Sus scrofa ARFGEF1 (ADP ribosylation factor guanine nucleotide exchange factor 1)

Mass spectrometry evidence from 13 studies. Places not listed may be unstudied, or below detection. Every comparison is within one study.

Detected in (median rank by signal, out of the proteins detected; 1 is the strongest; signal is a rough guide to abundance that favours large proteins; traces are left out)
* anterior pituitary cells; #1100 of 6400 (1 study)
* kidney; #900 of 3300 (1 study)
* duodenum; #1300 of 3500 (1 study)
* pituitary gland; #1800 of 6400 (1 study)
* endometrium; #1900 of 5100 (1 study)
* stomach fundus; #1300 of 2400 (1 study)
* stomach pylorus; #1700 of 3000 (1 study)
* caudate nucleus; #2400 of 5100 (1 study)
* pancreatic ductal organoids; #3100 of 8300 (1 study)
* lung; #2700 of 6100 (1 study)
* granulosa cells; #2300 of 4300 (1 study)
* ileum; #2300 of 3300 (1 study)
* pancreas; #3300 of 6500 (2 studies, 2900 to 3600)
* liver; #3800 of 5600 (1 study)

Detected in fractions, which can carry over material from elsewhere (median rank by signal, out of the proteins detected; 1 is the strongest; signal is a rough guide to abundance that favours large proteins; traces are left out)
* breast, decellularized extracellular matrix; #130 of 1300 (1 study)